**NADH dehydrogenase [ubiquinone] flavoprotein 2 (NDUFV2) in Canis lupus**

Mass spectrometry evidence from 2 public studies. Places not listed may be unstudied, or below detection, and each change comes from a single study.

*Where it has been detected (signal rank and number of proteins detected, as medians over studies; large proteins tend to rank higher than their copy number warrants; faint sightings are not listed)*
endothelial colony-forming cells; #1100 of 7200 (1 study)

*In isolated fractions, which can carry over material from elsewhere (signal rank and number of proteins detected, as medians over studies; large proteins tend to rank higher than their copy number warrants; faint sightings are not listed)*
cecum, mucus; #300 of 2700 (1 study)
distal colon, mucus; #390 of 3600 (1 study)
proximal colon, mucus; #440 of 3200 (1 study)
duodenum, mucus; #450 of 3300 (1 study)
jejunum, mucus; #560 of 3500 (1 study)
ileum, mucus; #550 of 3100 (1 study)